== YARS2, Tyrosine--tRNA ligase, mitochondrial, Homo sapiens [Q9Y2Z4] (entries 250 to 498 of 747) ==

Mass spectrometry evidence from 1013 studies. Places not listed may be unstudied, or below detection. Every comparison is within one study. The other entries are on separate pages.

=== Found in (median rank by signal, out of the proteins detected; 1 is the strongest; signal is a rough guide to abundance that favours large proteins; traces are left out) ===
• osteoblasts	#2200 of 7100 (1 study)
• trophectoderm-like cells	#2400 of 8600 (1 study)
• Ishikawa cells	#1900 of 5400 (2 studies, 1700 to 2100)
• liver spheroids	#2000 of 5900 (1 study)
• HT-1080 cells	#2300 of 8200 (3 studies, 1700 to 3400)
• HPAF-II cells	#1600 of 3800 (2 studies, 1500 to 1700)
• glioblastoma cells	#2100 of 6800 (4 studies, 1800 to 3400)
• THP-1 macrophages (Homo sapiens with Vaccinia virus)	#2200 of 7200 (1 study)
• HAP1 cells	#2200 of 7100 (11 studies, middle half 1400 to 2600)
• urothelial cells (Homo sapiens with BK polyomavirus)	#2200 of 7500 (1 study)
• prefrontal cortex	#2400 of 8500 (1 study)
• A431 cells	#2000 of 6200 (4 studies, 1700 to 3000)
• pancreatic neuroendocrine neoplasm	#2200 of 7000 (1 study)
• left ventricle	#1900 of 5000 (5 studies, 1400 to 2500)
• HPNE cells	#1800 of 4900 (1 study)
• TT cells	#2400 of 8100 (1 study)
• CaOV3 cells	#1900 of 5000 (1 study)
• ERα-CALUX cells	#1800 of 4700 (1 study)
• CD34+ hematopoietic stem/progenitor cells	#2200 of 7000 (1 study)
• blood outgrowth endothelial cells	#2400 of 8300 (1 study)
• SiHa cells (Homo sapiens with Human papillomavirus type 16)	#1700 of 3900 (1 study)
• pericytes (Homo sapiens with Human immunodeficiency virus 1 with Severe acute respiratory syndrome coronavirus 2)	#2100 of 6500 (1 study)
• UPMD2 cells	#1500 of 3200 (1 study)
• astrocytes (Homo sapiens with Human immunodeficiency virus 1 with Severe acute respiratory syndrome coronavirus 2)	#2000 of 5600 (1 study)
• astrocytes (Homo sapiens with Severe acute respiratory syndrome coronavirus 2)	#2000 of 5600 (1 study)
• iPSC-derived myoblasts	#2000 of 5700 (1 study)
• A375R cells	#2000 of 5600 (1 study)
• RC-K8 cells	#2400 of 7800 (1 study)
• pericytes (Homo sapiens with Severe acute respiratory syndrome coronavirus 2)	#2200 of 6500 (1 study)
• U1 cells (Homo sapiens with Human immunodeficiency virus 1)	#2200 of 6400 (1 study)
• granulosa cells	#1800 of 4600 (3 studies, 1800 to 3600)
• liver endothelial cells	#2500 of 8400 (1 study)
• pancreatic islets	#2100 of 5800 (2 studies, 1500 to 2600)
• C-28/I2 cells	#1700 of 3800 (1 study)
• breast cell lines	#1300 of 2300 (1 study)
• internal thoracic artery endothelial cells	#1500 of 3000 (1 study)
• adipocytes	#1700 of 3700 (2 studies, 1300 to 2000)
• NUGC cells	#1300 of 2200 (1 study)
• Ewing sarcoma cells	#2300 of 7300 (1 study)
• peripheral blood leukemia cells	#2000 of 5600 (3 studies, 1900 to 2000)
• DAOY cells	#2100 of 5900 (2 studies, 1800 to 2400)
• liver metastasis	#2300 of 7000 (1 study)
• cardiac endothelial cells	#2500 of 8400 (1 study)
• NB1 cells	#2500 of 8300 (2 studies, 2000 to 3000)
• HEL92.1.7 cells	#2100 of 5800 (1 study)
• aortic endothelial cells	#2200 of 6100 (2 studies, 1900 to 2400)
• LS174T cells	#1900 of 4700 (2 studies, 1800 to 1900)
• ME-1 cells	#2100 of 5800 (1 study)
• CD8+ CAR-T cells	#2200 of 6400 (1 study)
• Ewing sarcoma xenograft tumors (Homo sapiens with Mus musculus)	#2100 of 5600 (1 study)
• SNU-C5 cells	#2500 of 8000 (1 study)
• T cells	#1900 of 4800 (4 studies, 1800 to 3600)
• sperm	#2300 of 6800 (2 studies, 1900 to 2700)
• DU145 cells	#2200 of 6200 (2 studies, 2000 to 2400)
• synovial fibroblasts	#2200 of 6000 (1 study)
• Huh7 xenograft tumor (Homo sapiens with Mus musculus)	#1900 of 4400 (1 study)
• SK-HEP-1 cells	#1700 of 3600 (1 study)
• HSC-6 cells	#1600 of 3200 (1 study)
• mammary epithelial and breast cancer cell lines	#1800 of 4300 (1 study)
• jejunal enteroids	#2300 of 6700 (1 study)
• hippocampus	#1900 of 4700 (2 studies, 1500 to 2400)
• SW1990 cells	#2400 of 7000 (1 study)
• skin	#1800 of 4200 (2 studies, 1400 to 2300)
• JSQ-3 cells	#1600 of 3300 (1 study)
• hepatic stellate cells	#2300 of 6400 (1 study)
• BT-474 cells	#2200 of 5800 (4 studies, 1900 to 2600)
• K562 cells	#2200 of 6200 (20 studies, middle half 1900 to 2600)
• glioblastoma primary cells	#1600 of 3200 (1 study)
• breast tumor	#2000 of 4600 (3 studies, 1700 to 2000)
• SET-2 cells	#2200 of 5900 (1 study)
• microglia	#2500 of 7200 (1 study)
• prostate cancer organoids	#2400 of 7100 (1 study)
• bone marrow mesenchymal stem cells	#2100 of 5500 (2 studies, 2000 to 2300)
• MCF-7 cells	#2200 of 5900 (23 studies, middle half 2000 to 2600)
• MKN cells	#1400 of 2200 (1 study)
• HSMM-C3 cells	#1900 of 4100 (1 study)
• COR-L24 cells	#2700 of 8500 (1 study)
• SW48 cells	#1700 of 3400 (1 study)
• HaCaT cells	#2200 of 5800 (5 studies, 1500 to 2400)
• PLB-985 cells	#2300 of 5900 (1 study)
• HUVEC	#2400 of 6500 (5 studies, 1700 to 2500)
• neuroepithelial stem cells	#1700 of 3200 (1 study)
• fibroblasts (Homo sapiens with human cytomegalovirus)	#2400 of 6600 (1 study)
• Capan-2 cells	#1800 of 3700 (2 studies, 1500 to 2000)
• cardiac microtissue	#1700 of 3300 (1 study)
• embryoid bodies	#2500 of 7200 (1 study)
• dermal lymphatic endothelial cells	#2000 of 4600 (1 study)
• A375 cells	#2300 of 6000 (13 studies, middle half 1800 to 2400)
• hepatocytes	#1900 of 4300 (6 studies, 1100 to 2200)
• H460 cells	#2000 of 4800 (2 studies, 2000 to 2100)
• AC16 cells	#2400 of 6500 (2 studies, 2100 to 2700)
• jejunal enterocytes	#2300 of 6200 (1 study)
• iPSC-derived neurons	#2400 of 6800 (6 studies, 1600 to 2900)
• CD4+CCR6+ T cells	#2100 of 5000 (1 study)
• myocardium	#2300 of 6000 (1 study)
• dentate gyrus	#2100 of 4900 (1 study)
• BT-549 cells	#2500 of 7000 (3 studies, 2300 to 2900)
• skin organoid epidermis	#2500 of 7100 (1 study)
• THP-1 cells	#2300 of 5900 (13 studies, middle half 1900 to 2400)
• diffuse intrinsic pontine glioma cells	#1500 of 2600 (1 study)
• SH-SY5Y cells	#2600 of 7500 (11 studies, middle half 2100 to 3000)
• primary hepatocytes	#2200 of 5400 (2 studies, 1800 to 2600)
• peripheral blood AML blasts	#2200 of 5500 (1 study)
• PC-3 cells	#2400 of 6400 (9 studies, middle half 1800 to 2400)
• MCF7-TR cells	#1700 of 3100 (1 study)
• PC-3 and PC-3M cells	#1500 of 2600 (1 study)
• urothelial cells	#2600 of 7500 (1 study)
• UMRC-2 cells	#1500 of 2400 (1 study)
• RMG-1 cells	#1500 of 2500 (1 study)
• NBL-S cells	#1900 of 3900 (1 study)
• bone marrow stromal stem cells	#1800 of 3700 (1 study)
• NLF cells	#1800 of 3600 (1 study)
• THP-1 cells (Homo sapiens with Semliki Forest virus)	#2100 of 4900 (1 study)
• BT12 cells	#1500 of 2400 (1 study)
• substantia nigra	#2200 of 5200 (1 study)
• keratinocytes	#2000 of 4100 (6 studies, 1600 to 2500)
• pancreatic duct-like organoids	#2200 of 5200 (2 studies)
• NCI-H2030 cells	#2300 of 5600 (2 studies)
• Expi293F cells	#1800 of 3400 (1 study)
• HFF-1 cells (Homo sapiens with Human betaherpesvirus 5)	#2200 of 5100 (1 study)
• testis	#2300 of 5700 (1 study)
• HaCaT cells (Homo sapiens with Human alphaherpesvirus 1)	#2300 of 5800 (1 study)
• SK-N-BE(2) cells	#2500 of 6600 (2 studies, 2300 to 2700)
• neural progenitor cells	#2600 of 7300 (3 studies, 1700 to 3200)
• OKF6/TERT1 cells	#2000 of 4100 (1 study)
• skeletal muscle	#2000 of 4200 (5 studies, 1100 to 2500)
• craniopharyngioma	#2200 of 5300 (1 study)
• MO3.13 cells	#1700 of 3100 (1 study)
• A549 cells (Homo sapiens with Influenza B virus)	#2300 of 5300 (1 study)
• HFFF-TERT fibroblasts (Homo sapiens with Human betaherpesvirus 5)	#2600 of 7000 (2 studies, 2000 to 3200)
• KM12L4a cells	#2300 of 5600 (1 study)
• entorhinal cortex	#2200 of 4800 (1 study)
• THP-1 macrophages	#2300 of 5200 (6 studies, 1100 to 2500)
• OCI-AML2 cells	#2300 of 5200 (2 studies, 1800 to 2700)
• liver sinusoidal endothelial cells	#2600 of 6800 (1 study)
• KG-1 cells	#2400 of 6000 (1 study)
• bronchial epithelial cells	#2100 of 4600 (2 studies, 1700 to 2500)
• skeletal muscle myotubes	#1900 of 3600 (1 study)
• JJN-3 cells	#2900 of 8400 (1 study)
• leukemic stem/progenitor cells	#2800 of 7800 (1 study)
• NB4 cells	#2200 of 4900 (2 studies, 1800 to 2600)
• WM239A cells	#2700 of 7200 (1 study)
• Flp-In 293 cells	#2800 of 7700 (1 study)
• urothelial tumoroids	#2000 of 3800 (1 study)
• MDA-MB-231 cells	#2300 of 5100 (25 studies, middle half 2000 to 2600)
• PANC-1 and stellate cell co-culture	#1500 of 2200 (1 study)
• cholangiocytes	#2800 of 7500 (1 study)
• A549 cells (Homo sapiens with Severe acute respiratory syndrome coronavirus 2)	#2000 of 4100 (4 studies, 1200 to 2500)
• differentiated neurons	#1800 of 3200 (1 study)
• coronary artery endothelial cells	#1900 of 3400 (2 studies, 1400 to 2400)
• astrocytes	#2200 of 4800 (2 studies, 1800 to 2600)
• kidney cortex	#2500 of 6200 (1 study)
• perirhinal cortex	#2200 of 4900 (1 study)
• K029A cells	#2600 of 6600 (1 study)
• exocrine pancreas	#2400 of 5800 (2 studies, 2200 to 2700)
• pelvis bone marrow	#2400 of 5500 (1 study)
• ES-2 cells	#2200 of 4800 (1 study)
• 451Lu cells	#2000 of 4000 (1 study)
• LP-1 cells	#2900 of 8100 (1 study)
• acute myeloid leukemia cells	#2100 of 4300 (1 study)
• subcutaneous adipose tissue	#2000 of 3900 (1 study)
• iPSC-derived macrophages	#2700 of 7200 (2 studies, 1900 to 3600)
• AML cells	#2500 of 5800 (4 studies, 1500 to 3000)
• Jurkat cells	#2600 of 6300 (16 studies, middle half 2000 to 2900)
• left atrium	#2400 of 5300 (1 study)
• SK-MEL-147 cells	#2900 of 8000 (1 study)
• lung	#2800 of 7300 (4 studies, 1800 to 4500)
• DLD-1 cells	#2100 of 4200 (8 studies, middle half 1900 to 2300)
• SaOS-2 cells	#2400 of 5400 (2 studies, 1900 to 2900)
• SGBS preadipocytes	#1700 of 2600 (1 study)
• MDA-MB-231-LM2 cells	#2500 of 5600 (1 study)
• KBM-7 cells	#2900 of 7500 (1 study)
• HBEC3-KT cells	#2200 of 4600 (1 study)
• ACHN cells	#1900 of 3400 (1 study)
• MDA-MB-468 cells	#2600 of 6200 (4 studies, 1900 to 4100)
• placenta barrier model	#2800 of 7000 (1 study)
• intestinal organoid monolayers (Homo sapiens with microbial community)	#2600 of 6300 (1 study)
• RD cells (Homo sapiens with Enterovirus A71)	#1700 of 2600 (1 study)
• bone marrow mesenchymal stromal cells	#2300 of 4800 (2 studies, 2200 to 2400)
• brain microvascular endothelial cells	#2300 of 4900 (5 studies, 1800 to 2700)
• SUM159PT cells	#2500 of 5600 (5 studies, 2200 to 4100)
• HFE145 cells	#1600 of 2400 (1 study)
• brain	#2400 of 5100 (3 studies, 2200 to 3000)
• mobilized peripheral blood CD34+ cells	#3000 of 8300 (1 study)
• MUTZ-3 cells	#2200 of 4200 (1 study)
• MV4-11 cells	#2700 of 6300 (6 studies, 2000 to 3400)
• HCC1937 cells	#2100 of 4100 (1 study)
• LPS141 cells	#2700 of 6600 (1 study)
• colon	#2500 of 5600 (2 studies, 2000 to 3000)
• SK-N-BE(2) cells (Homo sapiens with Human alphaherpesvirus 3)	#2500 of 5600 (1 study)
• SK-N-BE(2)-C cells	#2300 of 4700 (1 study)
• WaGa cells (Homo sapiens with Merkel cell polyomavirus)	#2200 of 4200 (1 study)
• A549-hACE2 cells	#2800 of 6700 (1 study)
• T-ALL cells	#2900 of 7500 (1 study)
• iPSC-derived cardioids	#2300 of 4600 (1 study)
• SD-1 cells	#2600 of 5700 (1 study)
• heart	#2200 of 4300 (2 studies, 2200 to 2300)
• hepatocyte spheroids	#1900 of 3100 (2 studies, 1600 to 2200)
• OCI-Ly1 cells	#3000 of 7900 (1 study)
• MD55A3 cells	#3000 of 7700 (1 study)
• A549-hACE2 cells (Homo sapiens with Severe acute respiratory syndrome coronavirus 2)	#2800 of 6700 (1 study)
• IMR-90 cells	#2900 of 7500 (1 study)
• memory T cells	#2500 of 5500 (1 study)
• RCC4 cells	#2700 of 6300 (1 study)
• urothelial tumor cells	#2100 of 3700 (1 study)
• RPMI-8226 cells	#2700 of 6200 (2 studies, 2300 to 3100)
• H1792 cells	#1800 of 2900 (1 study)
• endothelial colony forming cells	#3100 of 8300 (1 study)
• pancreatic tumor	#3100 of 8200 (2 studies, 3100 to 3200)
• lung tumor	#2400 of 4700 (3 studies, 2200 to 2800)
• anterior lens capsule	#2500 of 5500 (1 study)
• TEX cells	#2800 of 6800 (1 study)
• CD34+ bone marrow cells	#2200 of 4100 (1 study)
• Hs 578T cells	#2600 of 5600 (2 studies, 2300 to 2900)
• temporal cortex	#2400 of 4800 (2 studies)
• soleus muscle	#2100 of 3600 (1 study)
• amniotic fluid cells	#1800 of 2700 (1 study)
• RS4;11 cells	#2700 of 5800 (1 study)
• medulloblastoma	#3100 of 7700 (2 studies, 2900 to 3200)
• H1944 cells	#1800 of 2700 (1 study)
• endothelial cells	#2300 of 4300 (1 study)
• MM.1S cells	#2800 of 6400 (6 studies, 1100 to 3600)
• renal proximal tubular epithelial cells (Homo sapiens with BK polyomavirus)	#3100 of 7500 (1 study)
• UT-7 cells	#2700 of 5900 (1 study)
• SCC-25 cells	#2000 of 3300 (1 study)
• AML blasts	#2700 of 5800 (2 studies, 2600 to 2800)
• peripheral blood mononuclear cells	#2800 of 6100 (4 studies, 2200 to 3500)
• OCI-AML3 cells	#2400 of 4300 (3 studies, 1900 to 2800)
• CD3+ T cells	#2000 of 3100 (1 study)
• monocyte-derived macrophages	#2700 of 5800 (5 studies, 1300 to 4000)
• HFFF2 cells	#3000 of 6700 (1 study)
• OCI-AML5 cells	#2800 of 5900 (1 study)
• cardiac organoids	#2600 of 5200 (2 studies, 2300 to 3000)
• medulloblastoma tumor	#3300 of 8300 (1 study)
• MKL-1 cells (Homo sapiens with Merkel cell polyomavirus)	#2300 of 3900 (1 study)
• ovarian carcinoma	#2400 of 4400 (1 study)
• HFFF-TERT fibroblasts (Homo sapiens with human cytomegalovirus)	#2800 of 5800 (1 study)
• tumor	#2900 of 6200 (1 study)
• rectal cancer	#2300 of 4000 (1 study)
• right atrium	#2600 of 5200 (2 studies, 2300 to 3000)
• OE33 cells	#2500 of 4600 (2 studies, 2400 to 2500)
• U-937 cells	#2900 of 6100 (4 studies, 2500 to 3200)
• Tig120 fibroblasts	#2200 of 3500 (1 study)
• chronic lymphocytic leukemia cells	#2200 of 3600 (2 studies, 1700 to 2800)
• BLM cells	#3200 of 7700 (1 study)
• jejunal mucosa	#3000 of 6400 (1 study)
• H9 embryonic stem cells	#2500 of 4600 (1 study)
• tumor pericytes	#2800 of 5600 (1 study)
• lentoid bodies	#3500 of 8700 (1 study)